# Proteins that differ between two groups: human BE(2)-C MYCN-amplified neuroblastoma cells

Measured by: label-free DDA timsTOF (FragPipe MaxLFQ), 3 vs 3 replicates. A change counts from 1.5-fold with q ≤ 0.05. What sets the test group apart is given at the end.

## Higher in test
{"gene name": "H1-0", "description": "Histone H1.0", "fold change": "2.6-fold", "consistent replicates": "3/3"}
{"gene name": "WARS1", "description": "Tryptophan--tRNA ligase, cytoplasmic", "fold change": "2-fold", "consistent replicates": "3/3"}
{"gene name": "ASNS", "description": "Asparagine synthetase [glutamine-hydrolyzing]", "fold change": "2-fold", "consistent replicates": "3/3"}
{"gene name": "DYNC1I1", "description": "Cytoplasmic dynein 1 intermediate chain 1", "fold change": "2-fold", "consistent replicates": "3/3"}
{"gene name": "H1-5", "description": "Histone H1.5", "fold change": "1.9-fold", "consistent replicates": "3/3"}
{"gene name": "H1-3", "description": "Histone H1.3", "fold change": "1.8-fold", "consistent replicates": "3/3"}
{"gene name": "SEC61B", "description": "Protein transport protein Sec61 subunit beta", "fold change": "1.8-fold", "consistent replicates": "3/3"}
{"gene name": "ASL", "description": "Argininosuccinate lyase", "fold change": "1.8-fold", "consistent replicates": "3/3"}
{"gene name": "SERPINH1", "description": "Serpin H1", "fold change": "1.8-fold", "consistent replicates": "3/3"}
{"gene name": "H1-10", "description": "Histone H1.10", "fold change": "1.6-fold", "consistent replicates": "3/3"}
{"gene name": "H1-4", "description": "Histone H1.4", "fold change": "1.6-fold", "consistent replicates": "3/3"}
{"gene name": "H1-2", "description": "Histone H1.2", "fold change": "1.6-fold", "consistent replicates": "3/3"}
{"gene name": "ASS1", "description": "Argininosuccinate synthase", "fold change": "1.5-fold", "consistent replicates": "3/3"}
{"gene name": "IDH1", "description": "Isocitrate dehydrogenase [NADP] cytoplasmic", "fold change": "1.5-fold", "consistent replicates": "3/3"}

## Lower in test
{"symbol": "PEG10", "protein name": "Retrotransposon-derived protein PEG10", "fold change": "5-fold", "consistent replicates": "2/2"}
{"symbol": "NDUFA12", "protein name": "NADH dehydrogenase [ubiquinone] 1 alpha subcomplex subunit 12", "fold change": "4.8-fold", "consistent replicates": "2/2"}
{"symbol": "NDUFA6", "protein name": "NADH dehydrogenase [ubiquinone] 1 alpha subcomplex subunit 6", "fold change": "3.6-fold", "consistent replicates": "3/3"}
{"symbol": "NDUFA9", "protein name": "NADH dehydrogenase [ubiquinone] 1 alpha subcomplex subunit 9, mitochondrial", "fold change": "3.1-fold", "consistent replicates": "3/3"}
{"symbol": "RRM2", "protein name": "Ribonucleoside-diphosphate reductase subunit M2", "fold change": "2.8-fold", "consistent replicates": "3/3"}
{"symbol": "NDUFS6", "protein name": "NADH dehydrogenase [ubiquinone] iron-sulfur protein 6, mitochondrial", "fold change": "2.6-fold", "consistent replicates": "3/3"}
{"symbol": "TYMS", "protein name": "Thymidylate synthase", "fold change": "2.5-fold", "consistent replicates": "2/2"}
{"symbol": "FADS2", "protein name": "Acyl-CoA 6-desaturase", "fold change": "2.5-fold", "consistent replicates": "3/3"}
{"symbol": "UBE2C", "protein name": "Ubiquitin-conjugating enzyme E2 C", "fold change": "2.4-fold", "consistent replicates": "3/3"}
{"symbol": "NDUFS1", "protein name": "NADH-ubiquinone oxidoreductase 75 kDa subunit, mitochondrial", "fold change": "2.4-fold", "consistent replicates": "3/3"}
{"symbol": "NDUFV1", "protein name": "NADH dehydrogenase [ubiquinone] flavoprotein 1, mitochondrial", "fold change": "2.4-fold", "consistent replicates": "3/3"}
{"symbol": "UHRF1", "protein name": "E3 ubiquitin-protein ligase UHRF1", "fold change": "2.1-fold", "consistent replicates": "3/3"}
{"symbol": "UBE2S", "protein name": "Ubiquitin-conjugating enzyme E2 S", "fold change": "2-fold", "consistent replicates": "3/3"}
{"symbol": "UBE2T", "protein name": "Ubiquitin-conjugating enzyme E2 T", "fold change": "1.9-fold", "consistent replicates": "3/3"}
{"symbol": "MRPL37", "protein name": "Large ribosomal subunit protein mL37", "fold change": "1.8-fold", "consistent replicates": "3/3"}
{"symbol": "CKS1B", "protein name": "Cyclin-dependent kinases regulatory subunit 1", "fold change": "1.8-fold", "consistent replicates": "3/3"}
{"symbol": "HMGCS1", "protein name": "Hydroxymethylglutaryl-CoA synthase, cytoplasmic", "fold change": "1.7-fold", "consistent replicates": "3/3"}
{"symbol": "NDUFS8", "protein name": "NADH dehydrogenase [ubiquinone] iron-sulfur protein 8, mitochondrial", "fold change": "1.7-fold", "consistent replicates": "3/3"}
{"symbol": "NDUFA5", "protein name": "NADH dehydrogenase [ubiquinone] 1 alpha subcomplex subunit 5", "fold change": "1.7-fold", "consistent replicates": "3/3"}
{"symbol": "RCOR1", "protein name": "REST corepressor 1", "fold change": "1.7-fold", "consistent replicates": "3/3"}
{"symbol": "NDUFB9", "protein name": "NADH dehydrogenase [ubiquinone] 1 beta subcomplex subunit 9", "fold change": "1.6-fold", "consistent replicates": "3/3"}
{"symbol": "MRPL9", "protein name": "Large ribosomal subunit protein bL9m", "fold change": "1.6-fold", "consistent replicates": "3/3"}
{"symbol": "DNMT1", "protein name": "DNA (cytosine-5)-methyltransferase 1", "fold change": "1.6-fold", "consistent replicates": "3/3"}
{"symbol": "CCND1", "protein name": "G1/S-specific cyclin-D1", "fold change": "1.6-fold", "consistent replicates": "3/3"}
{"symbol": "NDUFB4", "protein name": "NADH dehydrogenase [ubiquinone] 1 beta subcomplex subunit 4", "fold change": "1.5-fold", "consistent replicates": "3/3"}

What differed: MitoQ vs untreated. MitoQ is ubiquinone linked to a lipophilic cation that accumulates in mitochondria, where it is intended to act as an antioxidant. MYCN-amplified BE(2)-C neuroblastoma cells were exposed to MitoQ at its IC50 for 24 h and compared with vehicle-treated cells.

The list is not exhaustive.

Many subunits of mitochondrial complex I fall, pointing to a loss of the NADH dehydrogenase that feeds oxidative phosphorylation. Rising ASNS, WARS1, ASS1 and ASL are typical of an amino-acid or integrated stress response, and falling RRM2, TYMS, UBE2C, CKS1B and cyclin D1 suggest slowed proliferation. Linker histone H1 variants are uniformly higher.